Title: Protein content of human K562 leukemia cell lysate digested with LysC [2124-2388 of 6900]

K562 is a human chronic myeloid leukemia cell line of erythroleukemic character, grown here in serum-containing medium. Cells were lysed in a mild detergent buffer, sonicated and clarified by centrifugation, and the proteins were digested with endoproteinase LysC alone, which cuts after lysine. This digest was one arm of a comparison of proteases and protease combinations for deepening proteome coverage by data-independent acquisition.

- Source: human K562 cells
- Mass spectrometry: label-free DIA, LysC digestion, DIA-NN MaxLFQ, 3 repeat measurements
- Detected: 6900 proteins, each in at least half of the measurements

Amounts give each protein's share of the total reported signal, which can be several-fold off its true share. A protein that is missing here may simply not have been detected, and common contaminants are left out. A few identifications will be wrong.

Rank	Symbol	Accession	Name	Amount (ppm)
2124	ARL6IP4	Q66PJ3	ADP-ribosylation factor-like protein 6-interacting protein 4	47
2125	VKORC1L1	Q8N0U8	Vitamin K epoxide reductase complex subunit 1-like protein 1	47
2126	MAVS	Q7Z434	Mitochondrial antiviral-signaling protein	47
2127	BOP1	Q14137	Ribosome biogenesis protein BOP1	47
2128	JMJD6	Q6NYC1	Bifunctional arginine demethylase and lysyl-hydroxylase JMJD6	47
2129	CLUH	O75153	Clustered mitochondria protein homolog	47
2130	NFYC	Q13952	Nuclear transcription factor Y subunit gamma	47
2131	GTPBP10	A4D1E9	GTP-binding protein 10	47
2132	DNPEP	Q9ULA0	Aspartyl aminopeptidase	47
2133	CTR9	Q6PD62	RNA polymerase-associated protein CTR9 homolog	47
2134	ARL2	P36404	ADP-ribosylation factor-like protein 2	47
2135	CAVIN2	O95810	Caveolae-associated protein 2	47
2136	ATG13	O75143	Autophagy-related protein 13	46
2137	NIPSNAP1	Q9BPW8	Protein NipSnap homolog 1	46
2138	GSTCD	Q8NEC7	Glutathione S-transferase C-terminal domain-containing protein	46
2139	STX3	Q13277	Syntaxin-3	46
2140	CPT2	P23786	Carnitine O-palmitoyltransferase 2, mitochondrial	46
2141	UBE2G2	P60604	Ubiquitin-conjugating enzyme E2 G2	46
2142	COPG2	Q9UBF2	Coatomer subunit gamma-2	46
2143	NCBP2	P52298	Nuclear cap-binding protein subunit 2	46
2144	ZW10	O43264	Centromere/kinetochore protein zw10 homolog	46
2145	SHTN1	A0MZ66	Shootin-1	46
2146	NDUFA4	O00483	Cytochrome c oxidase subunit NDUFA4	46
2147	PPP2CB	P62714	Serine/threonine-protein phosphatase 2A catalytic subunit beta isoform	46
2148	MCCC2	Q9HCC0	Methylcrotonoyl-CoA carboxylase beta chain, mitochondrial	46
2149	LACTB2	Q53H82	Endoribonuclease LACTB2	46
2150	NDUFB5	O43674	NADH dehydrogenase [ubiquinone] 1 beta subcomplex subunit 5, mitochondrial	46
2151	ABHD10	Q9NUJ1	Palmitoyl-protein thioesterase ABHD10, mitochondrial	46
2152	TBL2	Q9Y4P3	Transducin beta-like protein 2	46
2153	MLEC	Q14165	Malectin	46
2154	STAM2	O75886	Signal transducing adapter molecule 2	45
2155	POFUT1	Q9H488	GDP-fucose protein O-fucosyltransferase 1	45
2156	RAB11FIP1	Q6WKZ4	Rab11 family-interacting protein 1	45
2157	UBQLN1	Q9UMX0	Ubiquilin-1	45
2158	AGPAT5	Q9NUQ2	1-acyl-sn-glycerol-3-phosphate acyltransferase epsilon	45
2159	RSF1	Q96T23	Remodeling and spacing factor 1	45
2160	TXLNG	Q9NUQ3	Gamma-taxilin	45
2161	EXOSC3	Q9NQT5	Exosome complex component RRP40	45
2162	RBM15	Q96T37	RNA-binding protein 15	45
2163	ACAA1	P09110	3-ketoacyl-CoA thiolase, peroxisomal	45
2164	PRPF38B	Q5VTL8	Pre-mRNA-splicing factor 38B	45
2165	GSN	P06396	Gelsolin	45
2166	NCLN	Q969V3	BOS complex subunit NCLN	45
2167	CNOT9	Q92600	CCR4-NOT transcription complex subunit 9	45
2168	RER1	O15258	Protein RER1	45
2169	EXOC3	O60645	Exocyst complex component 3	45
2170	CHMP1B	Q7LBR1	Charged multivesicular body protein 1b	45
2171	RBM26	Q5T8P6	RNA-binding protein 26	45
2172	ESYT2	A0FGR8	Extended synaptotagmin-2	45
2173	COPS8	Q99627	COP9 signalosome complex subunit 8	45
2174	RRP15	Q9Y3B9	RRP15-like protein	45
2175	EMC7	Q9NPA0	Endoplasmic reticulum membrane protein complex subunit 7	45
2176	MRPL50	Q8N5N7	Large ribosomal subunit protein mL50	45
2177	MPDU1	O75352	Mannose-P-dolichol utilization defect 1 protein	45
2178	SLC25A22	Q9H936	Mitochondrial glutamate carrier 1	45
2179	MTCL2	O94964	Microtubule cross-linking factor 2	45
2180	AKAP8	O43823	A-kinase anchor protein 8	45
2181	NCOA5	Q9HCD5	Nuclear receptor coactivator 5	45
2182	EPN1	Q9Y6I3	Epsin-1	45
2183	NUP85	Q9BW27	Nuclear pore complex protein Nup85	45
2184	TYMS	P04818	Thymidylate synthase	45
2185	RBM27	Q9P2N5	RNA-binding protein 27	45
2186	MRRF	Q96E11	Ribosome-recycling factor, mitochondrial	45
2187	NDUFS6	O75380	NADH dehydrogenase [ubiquinone] iron-sulfur protein 6, mitochondrial	45
2188	TRNT1	Q96Q11	CCA tRNA nucleotidyltransferase 1, mitochondrial	44
2189	COQ9	O75208	Ubiquinone biosynthesis protein COQ9, mitochondrial	44
2190	AUP1	Q9Y679	Lipid droplet-regulating VLDL assembly factor AUP1	44
2191	CARM1	Q86X55	Histone-arginine methyltransferase CARM1	44
2192	CKAP2	Q8WWK9	Cytoskeleton-associated protein 2	44
2193	AGFG1	P52594	Arf-GAP domain and FG repeat-containing protein 1	44
2194	RIOK2	Q9BVS4	Serine/threonine-protein kinase RIO2	44
2195	CTSA	P10619	Lysosomal protective protein	44
2196	PRMT3	O60678	Protein arginine N-methyltransferase 3	44
2197	ZMYM3	Q14202	Zinc finger MYM-type protein 3	44
2198	NFU1	Q9UMS0	NFU1 iron-sulfur cluster scaffold homolog, mitochondrial	44
2199	VWA8	A3KMH1	von Willebrand factor A domain-containing protein 8	44
2200	RRP9	O43818	U3 small nucleolar RNA-interacting protein 2	44
2201	RGS10	O43665	Regulator of G-protein signaling 10	44
2202	PPP4C	P60510	Serine/threonine-protein phosphatase 4 catalytic subunit	44
2203	ATN1	P54259	Atrophin-1	44
2204	IMPA1	P29218	Inositol monophosphatase 1	44
2205	PPP1R11	O60927	E3 ubiquitin-protein ligase PPP1R11	44
2206	MRPL39	Q9NYK5	Large ribosomal subunit protein mL39	44
2207	UBXN7	O94888	UBX domain-containing protein 7	44
2208	NOC3L	Q8WTT2	Nucleolar complex protein 3 homolog	44
2209	MYH11	P35749	Myosin-11	44
2210	METAP1	P53582	Methionine aminopeptidase 1	44
2211	SH3GLB2	Q9NR46	Endophilin-B2	44
2212	MRPL21	Q7Z2W9	Large ribosomal subunit protein bL21m	44
2213	CDK9	P50750	Cyclin-dependent kinase 9	44
2214	HEXA	P06865	Beta-hexosaminidase subunit alpha	44
2215	ARG2	P78540	Arginase-2, mitochondrial	44
2216	CNPY3	Q9BT09	Protein canopy homolog 3	44
2217	GGPS1	O95749	Geranylgeranyl pyrophosphate synthase	44
2218	CPNE1	Q99829	Copine-1	44
2219	IPO9	Q96P70	Importin-9	44
2220	EFL1	Q7Z2Z2	Elongation factor-like GTPase 1	44
2221	DDX56	Q9NY93	Probable ATP-dependent RNA helicase DDX56	44
2222	MRPL33	O75394	Large ribosomal subunit protein bL33m	44
2223	PAPSS1	O43252	Bifunctional 3'-phosphoadenosine 5'-phosphosulfate synthase 1	44
2224	IWS1	Q96ST2	Protein IWS1 homolog	44
2225	EPPK1	P58107	Epiplakin	44
2226	NGLY1	Q96IV0	Peptide-N(4)-(N-acetyl-beta-glucosaminyl)asparagine amidase	44
2227	NAA30	Q147X3	N-alpha-acetyltransferase 30	43
2228	AFG2A	Q8NB90	ATPase family gene 2 protein homolog A	43
2229	GTF2H1	P32780	General transcription factor IIH subunit 1	43
2230	CDC73	Q6P1J9	Parafibromin	43
2231	NIBAN1	Q9BZQ8	Protein Niban 1	43
2232	SEH1L	Q96EE3	Nucleoporin SEH1	43
2233	DBI	P07108	Acyl-CoA-binding protein	43
2234	TP53RK	Q96S44	EKC/KEOPS complex subunit TP53RK	43
2235	UNC13D	Q70J99	Protein unc-13 homolog D	43
2236	POLR1A	O95602	DNA-directed RNA polymerase I subunit RPA1	43
2237	PRKAA1	Q13131	5'-AMP-activated protein kinase catalytic subunit alpha-1	43
2238	WDR4	P57081	tRNA (guanine-N(7)-)-methyltransferase non-catalytic subunit WDR4	43
2239	CEP120	Q8N960	Centrosomal protein of 120 kDa	43
2240	PAK4	O96013	Serine/threonine-protein kinase PAK 4	43
2241	PPP2R1B	P30154	Serine/threonine-protein phosphatase 2A 65 kDa regulatory subunit A beta isoform	43
2242	ARHGEF12	Q9NZN5	Rho guanine nucleotide exchange factor 12	43
2243	TRAPPC3	O43617	Trafficking protein particle complex subunit 3	43
2244	MRPL41	Q8IXM3	Large ribosomal subunit protein mL41	43
2245	PELO	Q9BRX2	Protein pelota homolog	43
2246	UPF3B	Q9BZI7	Regulator of nonsense transcripts 3B	43
2247	TAL1	P17542	T-cell acute lymphocytic leukemia protein 1	43
2248	CAMSAP1	Q5T5Y3	Calmodulin-regulated spectrin-associated protein 1	43
2249	PTGES2	Q9H7Z7	Prostaglandin E synthase 2	43
2250	THOC6	Q86W42	THO complex subunit 6	43
2251	CDK5RAP3	Q96JB5	CDK5 regulatory subunit-associated protein 3	43
2252	MAD1L1	Q9Y6D9	Mitotic spindle assembly checkpoint protein MAD1	43
2253	TTC9C	Q8N5M4	Tetratricopeptide repeat protein 9C	43
2254	MDC1	Q14676	Mediator of DNA damage checkpoint protein 1	43
2255	PLPBP	O94903	Pyridoxal phosphate homeostasis protein	43
2256	ZMPSTE24	O75844	CAAX prenyl protease 1 homolog	43
2257	LARP4B	Q92615	La-related protein 4B	43
2258	AP3M1	Q9Y2T2	AP-3 complex subunit mu-1	43
2259	CDCA2	Q69YH5	Cell division cycle-associated protein 2	43
2260	C1D	Q13901	Nuclear nucleic acid-binding protein C1D	43
2261	PDS5A	Q29RF7	Sister chromatid cohesion protein PDS5 homolog A	43
2262	NOC2L	Q9Y3T9	Nucleolar complex protein 2 homolog	43
2263	NUP133	Q8WUM0	Nuclear pore complex protein Nup133	43
2264	DDX27	Q96GQ7	Probable ATP-dependent RNA helicase DDX27	43
2265	FCGR2A	P12318	Low affinity immunoglobulin gamma Fc region receptor II-a	43
2266	KIAA0513	O60268	Uncharacterized protein KIAA0513	43
2267	CLASP1	Q7Z460	CLIP-associating protein 1	43
2268	BOD1L1	Q8NFC6	Biorientation of chromosomes in cell division protein 1-like 1	43
2269	MRPL14	Q6P1L8	Large ribosomal subunit protein uL14m	42
2270	TPX2	Q9ULW0	Targeting protein for Xklp2	42
2271	NUP35	Q8NFH5	Nucleoporin NUP35	42
2272	NAA11	Q9BSU3	N-alpha-acetyltransferase 11	42
2273	RNF2	Q99496	E3 ubiquitin-protein ligase RING2	42
2274	HSD17B11	Q8NBQ5	Estradiol 17-beta-dehydrogenase 11	42
2275	ILKAP	Q9H0C8	Integrin-linked kinase-associated serine/threonine phosphatase 2C	42
2276	PPM1B	O75688	Protein phosphatase 1B	42
2277	SZRD1	Q7Z422	SUZ RNA-binding domain-containing	42
2278	ADPRS	Q9NX46	ADP-ribosylhydrolase ARH3	42
2279	NLN	Q9BYT8	Neurolysin, mitochondrial	42
2280	OSBPL8	Q9BZF1	Oxysterol-binding protein-related protein 8	42
2281	PPP6R1	Q9UPN7	Serine/threonine-protein phosphatase 6 regulatory subunit 1	42
2282	POLR2K	P53803	DNA-directed RNA polymerases I, II, and III subunit RPABC4	42
2283	AP3S1	Q92572	AP-3 complex subunit sigma-1	42
2284	UPF2	Q9HAU5	Regulator of nonsense transcripts 2	42
2285	XRCC4	Q13426	DNA repair protein XRCC4	42
2286	COPS6	Q7L5N1	COP9 signalosome complex subunit 6	42
2287	FRG1	Q14331	Protein FRG1	42
2288	NUP160	Q12769	Nuclear pore complex protein Nup160	42
2289	JMJD1C	Q15652	Probable JmjC domain-containing histone demethylation protein 2C	42
2290	MMAB	Q96EY8	Corrinoid adenosyltransferase MMAB	42
2291	CTSC	P53634	Dipeptidyl peptidase 1	42
2292	TNPO3	Q9Y5L0	Transportin-3	42
2293	AK4	P27144	Adenylate kinase 4, mitochondrial	41
2294	SPCS2	Q15005	Signal peptidase complex subunit 2	41
2295	UTP3	Q9NQZ2	Something about silencing protein 10	41
2296	PPAN	Q9NQ55	Suppressor of SWI4 1 homolog	41
2297	MRPL4	Q9BYD3	Large ribosomal subunit protein uL4m	41
2298	FOXK1	P85037	Forkhead box protein K1	41
2299	EED	O75530	Polycomb protein EED	41
2300	GCC2	Q8IWJ2	GRIP and coiled-coil domain-containing protein 2	41
2301	SYMPK	Q92797	Symplekin	41
2302	PKP3	Q9Y446	Plakophilin-3	41
2303	ACBD3	Q9H3P7	Golgi resident protein GCP60	41
2304	ZMAT2	Q96NC0	Zinc finger matrin-type protein 2	41
2305	GPHN	Q9NQX3	Gephyrin	41
2306	FN3KRP	Q9HA64	Ketosamine-3-kinase	41
2307	MIS12	Q9H081	Protein MIS12 homolog	41
2308	RNF20	Q5VTR2	E3 ubiquitin-protein ligase BRE1A	41
2309	UTP20	O75691	Small subunit processome component 20 homolog	41
2310	RCN2	Q14257	Reticulocalbin-2	41
2311	MRPS18A	Q9NVS2	Large ribosomal subunit protein mL66	41
2312	CIAO2A	Q9H5X1	Cytosolic iron-sulfur assembly component 2A	41
2313	PRPSAP1	Q14558	Phosphoribosyl pyrophosphate synthase-associated protein 1	41
2314	NIF3L1	Q9GZT8	NIF3-like protein 1	41
2315	GLMN	Q92990	Glomulin	41
2316	BIRC6	Q9NR09	Dual E2 ubiquitin-conjugating enzyme/E3 ubiquitin-protein ligase BIRC6	41
2317	NIP7	Q9Y221	60S ribosome subunit biogenesis protein NIP7 homolog	41
2318	FKBP15	Q5T1M5	FK506-binding protein 15	41
2319	NIT2	Q9NQR4	Omega-amidase NIT2	41
2320	RPIA	P49247	Ribose-5-phosphate isomerase	41
2321	EIF5A	P63241	Eukaryotic translation initiation factor 5A-1	40
2322	MCMBP	Q9BTE3	Mini-chromosome maintenance complex-binding protein	40
2323	MEAF6	Q9HAF1	Chromatin modification-related protein MEAF6	40
2324	XRN1	Q8IZH2	5'-3' exoribonuclease 1	40
2325	HEXIM1	O94992	Protein HEXIM1	40
2326	ERAL1	O75616	GTPase Era, mitochondrial	40
2327	TPM1	P09493	Tropomyosin alpha-1 chain	40
2328	MAK16	Q9BXY0	Protein MAK16 homolog	40
2329	UBXN4	Q92575	UBX domain-containing protein 4	40
2330	GMFB	P60983	Glia maturation factor beta	40
2331	SSU72	Q9NP77	RNA polymerase II subunit A C-terminal domain phosphatase SSU72	40
2332	JADE3	Q92613	Protein Jade-3	40
2333	GLS	O94925	Glutaminase kidney isoform, mitochondrial	40
2334	ATPAF1	Q5TC12	ATP synthase mitochondrial F1 complex assembly factor 1	40
2335	CNOT3	O75175	CCR4-NOT transcription complex subunit 3	40
2336	SACM1L	Q9NTJ5	Phosphatidylinositol-3-phosphatase SAC1	40
2337	ITSN2	Q9NZM3	Intersectin-2	40
2338	MTHFD1L	Q6UB35	Monofunctional C1-tetrahydrofolate synthase, mitochondrial	40
2339	PAXX	Q9BUH6	Protein PAXX	40
2340	KIF4A	O95239	Chromosome-associated kinesin KIF4A	40
2341	YY1	P25490	Transcriptional repressor protein YY1	40
2342	DDAH2	O95865	Putative hydrolase DDAH2	40
2343	TRIP4	Q15650	Activating signal cointegrator 1	40
2344	LLPH	Q9BRT6	Protein LLP homolog	40
2345	PAGE1	O75459	P antigen family member 1	40
2346	CLPB	Q9H078	Mitochondrial disaggregase	40
2347	CCDC86	Q9H6F5	Coiled-coil domain-containing protein 86	39
2348	WNK1	Q9H4A3	Serine/threonine-protein kinase WNK1	39
2349	RAD18	Q9NS91	E3 ubiquitin-protein ligase RAD18	39
2350	SMAD3	P84022	Mothers against decapentaplegic homolog 3	39
2351	MIEN1	Q9BRT3	Migration and invasion enhancer 1	39
2352	ARF6	P62330	ADP-ribosylation factor 6	39
2353	RFESD	Q8TAC1	Rieske domain-containing protein	39
2354	MAPRE3	Q9UPY8	Microtubule-associated protein RP/EB family member 3	39
2355	XRCC1	P18887	DNA repair protein XRCC1	39
2356	TOP1MT	Q969P6	DNA topoisomerase I, mitochondrial	39
2357	SUPV3L1	Q8IYB8	ATP-dependent RNA helicase SUPV3L1, mitochondrial	39
2358	KDM1A	O60341	Lysine-specific histone demethylase 1A	39
2359	POLR2C	P19387	DNA-directed RNA polymerase II subunit RPB3	39
2360	SELENOF	O60613	Selenoprotein F	39
2361	SSBP4	Q9BWG4	Single-stranded DNA-binding protein 4	39
2362	ADISSP	Q9GZN8	Adipose-secreted signaling protein	39
2363	POLDIP3	Q9BY77	Polymerase delta-interacting protein 3	39
2364	DNAJB4	Q9UDY4	DnaJ homolog subfamily B member 4	39
2365	WDR36	Q8NI36	WD repeat-containing protein 36	39
2366	PIH1D1	Q9NWS0	PIH1 domain-containing protein 1	39
2367	CD47	Q08722	Leukocyte surface antigen CD47	39
2368	TMEM126A	Q9H061	Transmembrane protein 126A	39
2369	LIN28B	Q6ZN17	Protein lin-28 homolog B	39
2370	NOCT	Q9UK39	Nocturnin	39
2371	ACACA	Q13085	Acetyl-CoA carboxylase 1	39
2372	LIG1	P18858	DNA ligase 1	39
2373	NT5DC1	Q5TFE4	5'-nucleotidase domain-containing protein 1	39
2374	BOLA3	Q53S33	BolA-like protein 3	39
2375	ASCC3	Q8N3C0	Activating signal cointegrator 1 complex subunit 3	39
2376	POLR2D	O15514	DNA-directed RNA polymerase II subunit RPB4	39
2377	ARID3A	Q99856	AT-rich interactive domain-containing protein 3A	39
2378	MAGEC1	O60732	Melanoma-associated antigen C1	39
2379	TTC27	Q6P3X3	Tetratricopeptide repeat protein 27	38
2380	CTNNA1	P35221	Catenin alpha-1	38
2381	PAGE5	Q96GU1	P antigen family member 5	38
2382	SUDS3	Q9H7L9	Sin3 histone deacetylase corepressor complex component SDS3	38
2383	NUP37	Q8NFH4	Nucleoporin Nup37	38
2384	RDH11	Q8TC12	Retinol dehydrogenase 11	38
2385	STING1	Q86WV6	Stimulator of interferon genes protein	38
2386	SELENOH	Q8IZQ5	Selenoprotein H	38
2387	ASF1A	Q9Y294	Histone chaperone ASF1A	38
2388	MRPL44	Q9H9J2	Large ribosomal subunit protein mL44	38